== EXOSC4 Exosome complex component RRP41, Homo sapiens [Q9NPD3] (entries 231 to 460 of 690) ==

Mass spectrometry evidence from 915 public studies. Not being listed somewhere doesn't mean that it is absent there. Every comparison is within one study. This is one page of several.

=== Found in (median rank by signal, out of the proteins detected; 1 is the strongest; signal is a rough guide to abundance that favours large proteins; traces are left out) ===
• PC-3 and PC-3M cells	no. 1600 of 2600 (1 study)
• iPSC-derived macrophages	no. 2900 of 9100 (1 study)
• cerebral organoids	no. 2500 of 6500 (6 studies, 1600 to 3200)
• C-28/I2 cells	no. 1900 of 3800 (1 study)
• pelvis	no. 2300 of 5400 (1 study)
• WaGa cells (Homo sapiens with Merkel cell polyomavirus)	no. 2000 of 4200 (1 study)
• ES-2 cells	no. 2100 of 4800 (1 study)
• astrocytes	no. 1500 of 2400 (1 study)
• RD cells (Homo sapiens with Enterovirus A71)	no. 1600 of 2600 (1 study)
• PeTa cells	no. 1900 of 3700 (1 study)
• Burkitt lymphoma tumor	no. 2200 of 4900 (1 study)
• umbilical vein endothelial cells	no. 2300 of 5600 (4 studies, 1000 to 3100)
• IGROV1 cells	no. 2200 of 5200 (1 study)
• PC-3 cells	no. 2500 of 6600 (8 studies, middle half 2400 to 2700)
• brain organoids (Homo sapiens with Oropouche virus)	no. 2200 of 5200 (1 study)
• A549 cells	no. 2500 of 6300 (22 studies, middle half 2100 to 2900)
• KM12 cells	no. 2300 of 5500 (2 studies, 1600 to 3000)
• SU.86.86 cells	no. 2800 of 7900 (1 study)
• BT-474 cells	no. 2400 of 6100 (3 studies, 1900 to 2500)
• glioblastoma primary cells	no. 1800 of 3200 (1 study)
• Huh-7 Lunet cells	no. 1600 of 2700 (1 study)
• gastric cancer cell lines	no. 2700 of 7500 (1 study)
• myotubes	no. 2200 of 4800 (1 study)
• breast cell lines	no. 1500 of 2300 (1 study)
• pluripotent stem cell-derived neurons	no. 2000 of 4100 (1 study)
• adipose-derived stem cells	no. 1700 of 3100 (1 study)
• Mono-Mac-6 cells	no. 2400 of 6000 (1 study)
• A549 cells (Homo sapiens with Influenza A virus)	no. 2700 of 7100 (4 studies, 2100 to 2800)
• THP-1 cells (Homo sapiens with Semliki Forest virus)	no. 2200 of 4900 (1 study)
• amniotic fluid cells	no. 1700 of 2700 (1 study)
• glioblastoma stem cells	no. 1900 of 3400 (1 study)
• lung endothelial cells	no. 2900 of 8500 (1 study)
• T47D cells	no. 2400 of 5900 (3 studies, 2400 to 3100)
• medulloblastoma	no. 2800 of 7700 (2 studies, 2600 to 3000)
• U251 cells	no. 2400 of 5400 (3 studies, 2000 to 2500)
• vertebra bone marrow	no. 2400 of 5400 (1 study)
• T cells	no. 2100 of 4200 (4 studies, 1600 to 2600)
• NCH82 cells	no. 1600 of 2600 (1 study)
• A549-ACE2 cells (Homo sapiens with Severe acute respiratory syndrome-related coronavirus)	no. 2400 of 5700 (1 study)
• iPSC-derived podocytes	no. 1900 of 3400 (1 study)
• prostate tumor orthograft (Homo sapiens with Mus musculus)	no. 1700 of 2700 (1 study)
• enteroids	no. 2600 of 6300 (1 study)
• BJ-5ta cells	no. 2600 of 6400 (1 study)
• MCF7-TR cells	no. 1800 of 3100 (1 study)
• OVCAR-8 cells	no. 2500 of 6000 (1 study)
• UT-7 cells	no. 2500 of 5900 (1 study)
• neuroblastoma cells	no. 2000 of 3800 (1 study)
• coronary artery endothelial cells	no. 2200 of 4800 (2 studies, 1800 to 2600)
• NCI-H838 cells	no. 1800 of 3100 (1 study)
• WPMY-1 cells	no. 1800 of 3100 (1 study)
• Caco-2 cells	no. 2300 of 5200 (5 studies, 1700 to 3700)
• Kasumi-1 cells	no. 2400 of 5200 (2 studies, 2100 to 2600)
• low-grade serous ovarian cancer cells	no. 1900 of 3400 (1 study)
• MUTZ-3 cells	no. 2100 of 4200 (1 study)
• patient-derived tumoroids	no. 2700 of 6600 (1 study)
• kidney endothelial cells	no. 3000 of 8500 (1 study)
• HepAD38 cells	no. 2200 of 4400 (1 study)
• ALL-SIL cells	no. 1900 of 3300 (1 study)
• RPE1 cells	no. 2000 of 3800 (4 studies, 2000 to 2400)
• bone marrow plasma cells	no. 2300 of 4900 (2 studies, 1500 to 3100)
• KARPAS-45 cells	no. 1900 of 3400 (1 study)
• liver endothelial cells	no. 3000 of 8400 (1 study)
• LS1034 cells	no. 2900 of 7900 (1 study)
• memory T cells	no. 2500 of 5500 (1 study)
• 293T cells	no. 2400 of 5400 (2 studies, 1500 to 3300)
• exocrine pancreas	no. 2500 of 5800 (2 studies, 2200 to 2900)
• SK-HEP-1 cells	no. 2000 of 3600 (1 study)
• KM12C cells	no. 2800 of 6800 (1 study)
• ECRF24 cells	no. 1900 of 3300 (1 study)
• monocyte-derived macrophages	no. 2600 of 6300 (2 studies, 2100 to 3200)
• MM6 cells	no. 2600 of 5900 (1 study)
• HBEC3-KT cells	no. 2300 of 4600 (1 study)
• iPS cells	no. 2200 of 4300 (3 studies, 1800 to 2700)
• 143B cells	no. 2300 of 4500 (1 study)
• SEM cells	no. 3000 of 8100 (1 study)
• NBL-S cells	no. 2100 of 3900 (1 study)
• ME-1 cells	no. 2600 of 5800 (1 study)
• Capan-2 cells	no. 2000 of 3700 (2 studies, 1700 to 2400)
• mesenchymal stem cells	no. 2800 of 6900 (2 studies, 2400 to 3200)
• 2102Ep cells	no. 1900 of 3200 (1 study)
• LM3 cells	no. 2500 of 5300 (1 study)
• P12-ICHIKAWA cells	no. 2000 of 3300 (1 study)
• MOLT-16 cells	no. 2000 of 3400 (1 study)
• SF188 cells	no. 1800 of 2800 (1 study)
• NB1 cells	no. 3100 of 8300 (2 studies, 2500 to 3700)
• skin tumor	no. 2800 of 6500 (1 study)
• Ewing sarcoma cells	no. 2900 of 7300 (1 study)
• acute myeloid leukemia cells	no. 2200 of 4300 (1 study)
• bronchial epithelial cells	no. 2100 of 3600 (2 studies, 990 to 3200)
• SW1710 cells	no. 1700 of 2500 (1 study)
• dermal fibroblasts	no. 2800 of 6400 (3 studies, 1400 to 3700)
• HPNE cells	no. 2400 of 4900 (1 study)
• H1975 cells	no. 1900 of 3000 (1 study)
• JHOC-5 cells	no. 2900 of 6900 (2 studies, 2800 to 2900)
• brain microvascular endothelial cells	no. 2400 of 4900 (5 studies, 2100 to 2900)
• iPSC-derived neurons	no. 2800 of 6800 (6 studies, 1300 to 3600)
• HPB-ALL cells	no. 2000 of 3200 (1 study)
• iPSC-derived cardiomyocytes	no. 2800 of 6400 (4 studies, 1800 to 2900)
• thymus	no. 1900 of 3100 (1 study)
• LN-229 cells	no. 1900 of 2900 (1 study)
• NCI-H2030 cells	no. 2600 of 5600 (2 studies, 2500 to 2700)
• SCC13 cells	no. 2300 of 4400 (1 study)
• neutrophils	no. 2500 of 5000 (1 study)
• activated CD4+ T cells	no. 2100 of 3400 (1 study)
• limbal epithelial stem cells	no. 2200 of 4100 (1 study)
• pancreatic ductal adenocarcinoma xenograft (Homo sapiens with Mus musculus)	no. 1900 of 2800 (1 study)
• JSQ-3 cells	no. 2000 of 3300 (1 study)
• skin fibroblasts	no. 2400 of 4500 (5 studies, 1200 to 2600)
• peripheral blood leukemia cells	no. 2700 of 5600 (3 studies, 2400 to 3000)
• Panc-1 cells	no. 3000 of 7200 (4 studies, 2500 to 3200)
• HEL cells	no. 2600 of 5500 (1 study)
• N/TERT-1 keratinocytes	no. 2900 of 6900 (1 study)
• HFF-1 cells (Homo sapiens with Human betaherpesvirus 5)	no. 2500 of 5100 (1 study)
• epithelial cells	no. 1900 of 2900 (1 study)
• GSC456 glioblastoma stem cells	no. 3000 of 7000 (1 study)
• stratum corneum	no. 2100 of 3500 (1 study)
• SNU-C5 cells (Homo sapiens with Escherichia coli)	no. 3400 of 9100 (1 study)
• keratinocytes	no. 2300 of 4200 (5 studies, 2100 to 2800)
• TEX cells	no. 3000 of 6800 (1 study)
• AGS cells	no. 2600 of 5300 (3 studies, 1900 to 2900)
• SK-BR-3 cells	no. 2100 of 3200 (1 study)
• BeWo b30 cells	no. 2300 of 4000 (1 study)
• carotid atherosclerotic plaque	no. 2400 of 4400 (1 study)
• RPTEC/TERT1 cells	no. 1900 of 2700 (1 study)
• BT-549 cells	no. 2500 of 4800 (3 studies, 2100 to 3800)
• cardiac endothelial cells	no. 3300 of 8400 (1 study)
• AML blasts	no. 2800 of 5800 (2 studies, 2500 to 3000)
• LX-2 cells	no. 3100 of 7300 (2 studies, 2200 to 4000)
• WM239A cells	no. 3100 of 7200 (1 study)
• U937 cells	no. 2700 of 5400 (6 studies, 2000 to 3200)
• THP-1 macrophages	no. 2600 of 5200 (6 studies, 2200 to 4700)
• NLF cells	no. 2200 of 3600 (1 study)
• SCC61 cells	no. 2100 of 3300 (1 study)
• HGEK-16 gingival keratinocytes (Homo sapiens with Aggregatibacter aphrophilus)	no. 2100 of 3300 (1 study)
• choroid plexus organoids	no. 2900 of 6300 (1 study)
• MM.1S cells	no. 2800 of 5900 (7 studies, 2000 to 5200)
• ML-2 cells	no. 2800 of 5800 (1 study)
• patient-derived glioblastoma cells	no. 2300 of 4100 (1 study)
• induced regulatory T cells	no. 2200 of 3500 (1 study)
• LOUCY cells	no. 2200 of 3600 (1 study)
• blood outgrowth endothelial cells	no. 3400 of 8300 (1 study)
• SiHa cells (Homo sapiens with Human papillomavirus type 16)	no. 2300 of 3900 (1 study)
• ACHN cells	no. 2200 of 3400 (1 study)
• cultured breast cell line	no. 3100 of 6900 (1 study)
• DAOY cells	no. 2800 of 5900 (2 studies, 1600 to 4100)
• hTERT RPE-1 cells	no. 3300 of 7800 (2 studies, 2300 to 4300)
• MOLT-4 cells	no. 2800 of 5600 (2 studies, 2500 to 3000)
• CD34+ bone marrow cells	no. 2400 of 4100 (1 study)
• HMEC-1 cells	no. 2100 of 3300 (1 study)
• A549 cells (Homo sapiens with Human adenovirus C serotype 5)	no. 2800 of 5600 (1 study)
• HGEK-16 gingival keratinocytes (Homo sapiens with Aggregatibacter actinomycetemcomitans)	no. 2100 of 3300 (1 study)
• SW480 and SW620 cells	no. 2300 of 3700 (1 study)
• Huh7 cells (Homo sapiens with SARS coronavirus)	no. 3000 of 6500 (1 study)
• CD3+ T cells	no. 2100 of 3100 (1 study)
• intermediate monocytes	no. 2400 of 4100 (1 study)
• SK-OV-3 cells	no. 2600 of 4800 (3 studies, 1500 to 2900)
• skull	no. 2200 of 3300 (1 study)
• SNU-C5 cells	no. 3400 of 8000 (1 study)
• LS174T cells	no. 2600 of 4700 (2 studies, 1600 to 3600)
• A673 cells	no. 2900 of 5900 (2 studies, 2500 to 3300)
• HSB-2 cells	no. 2200 of 3300 (1 study)
• T2 cells	no. 2600 of 4700 (1 study)
• Huh7 cells (Homo sapiens with MERS coronavirus)	no. 3200 of 6900 (1 study)
• PEER cells	no. 2200 of 3400 (1 study)
• 293T cells (Homo sapiens with Severe acute respiratory syndrome coronavirus 2)	no. 3300 of 7600 (1 study)
• ABC-1 cells	no. 2200 of 3300 (1 study)
• HLE-B3 cells	no. 2600 of 4600 (1 study)
• sperm	no. 3200 of 6800 (2 studies, 2100 to 4300)
• Huh7 cells (Homo sapiens with Severe acute respiratory syndrome coronavirus 2)	no. 3000 of 5900 (2 studies, 2400 to 3500)
• bladder cancer cell lines	no. 2700 of 4900 (1 study)
• TIG-3 cells	no. 3200 of 6700 (1 study)
• HFF-1 cells	no. 2900 of 5400 (3 studies, 2200 to 4200)
• head and neck squamous cell carcinoma tumor	no. 3700 of 9200 (1 study)
• skull bone marrow	no. 2600 of 4300 (1 study)
• HGEK-16 gingival keratinocytes (Homo sapiens with Aggregatibacter aphrophilus with Aggregatibacter actinomycetemcomitans)	no. 2300 of 3300 (1 study)
• cardiac organoids	no. 3200 of 6600 (1 study)
• hepatic stellate cells	no. 3200 of 6400 (1 study)
• MEL202 R625G-DEG cells	no. 3500 of 7900 (1 study)
• N/TERT keratinocytes	no. 2700 of 4700 (1 study)
• lentoid bodies	no. 3700 of 8700 (1 study)
• H4 cells	no. 2800 of 5100 (1 study)
• SKOV3-IP1 cells	no. 3200 of 6300 (1 study)
• iPSC-derived astrocytes	no. 3300 of 6900 (3 studies, 2300 to 4200)
• tumor	no. 3200 of 6200 (1 study)
• MDA-MB-468 cells	no. 2500 of 4000 (3 studies, 1800 to 3600)
• hepatocytes	no. 2800 of 4800 (4 studies, 2200 to 3400)
• AMO-1 cells	no. 2500 of 3900 (2 studies, 1700 to 3400)
• articular chondrocytes	no. 3400 of 7200 (1 study)
• iPSC-derived midbrain dopaminergic neurons	no. 3300 of 6800 (2 studies, 2500 to 4100)
• C3A cells	no. 2400 of 3400 (1 study)
• SNU-423 cells	no. 3300 of 6600 (1 study)
• colon	no. 2800 of 4800 (3 studies, 2100 to 3700)
• diffuse intrinsic pontine glioma cells	no. 2500 of 3800 (1 study)
• bone marrow stromal stem cells	no. 2500 of 3700 (1 study)
• AsPC-1 cells	no. 3000 of 5300 (2 studies, 2300 to 3700)
• U1 cells (Homo sapiens with Human immunodeficiency virus 1)	no. 3300 of 6400 (1 study)
• HCT-15 cells	no. 3100 of 5900 (2 studies, 2700 to 3600)
• KGN cells	no. 2800 of 4600 (2 studies, 2500 to 3100)
• vertebra	no. 3100 of 5700 (1 study)
• A549 cells (Homo sapiens with Severe acute respiratory syndrome coronavirus 2)	no. 2500 of 3600 (3 studies, 1800 to 3200)
• colorectal tumor	no. 3700 of 8000 (2 studies, 2500 to 4900)
• esophagus	no. 3200 of 5900 (2 studies, 2200 to 4100)
• SK-MEL-239 cells	no. 2800 of 4700 (1 study)
• Calu-3 cells	no. 3600 of 7400 (2 studies, 3000 to 4200)
• lung	no. 3500 of 7300 (4 studies, 2800 to 4900)
• jejunal enterocytes	no. 3300 of 6200 (1 study)
• breast tumor	no. 2800 of 4600 (3 studies, 1900 to 3500)
• placenta barrier model	no. 3500 of 7000 (1 study)
• Caco-2 cells (Homo sapiens with Severe acute respiratory syndrome coronavirus 2)	no. 3000 of 5200 (3 studies, 2300 to 3700)
• dermal lymphatic endothelial cells	no. 2900 of 4600 (1 study)
• primary hepatocytes	no. 3100 of 5400 (2 studies)
• HCCLM3 cells	no. 3200 of 5800 (1 study)
• BT-20 cells	no. 3300 of 6000 (2 studies, 1700 to 4900)
• Mast97 cells	no. 4000 of 8700 (1 study)
• peripheral blood leukocytes	no. 2700 of 4100 (1 study)
• high-grade glioma	no. 2900 of 4600 (1 study)
• LGG275 astrocytoma cells	no. 3100 of 5300 (1 study)
• embryoid bodies	no. 3600 of 7200 (1 study)
• NALM-6 cells	no. 3900 of 8100 (1 study)
• pericytes	no. 3500 of 6500 (1 study)
• iPSC-derived cardiomyocyte differentiation culture	no. 2900 of 4400 (1 study)
• iPSC-derived astrocytes (Homo sapiens with JC polyomavirus)	no. 3800 of 7600 (1 study)
• TT cells	no. 3900 of 8100 (1 study)
• Ishikawa cells	no. 3200 of 5400 (2 studies, 2000 to 4400)
• ERα-CALUX cells	no. 3000 of 4700 (1 study)
• HK-2 cells (Homo sapiens with Severe acute respiratory syndrome coronavirus 2)	no. 2900 of 4300 (1 study)
• iPSC-derived microglia	no. 3600 of 6700 (2 studies, 3000 to 4100)
• pancreatic duct-like organoids	no. 3100 of 5200 (2 studies, 2900 to 3400)
• A549-hACE2 cells (Homo sapiens with Severe acute respiratory syndrome coronavirus 2)	no. 3600 of 6700 (1 study)
• DKFZ-BT40 cells	no. 3300 of 5600 (1 study)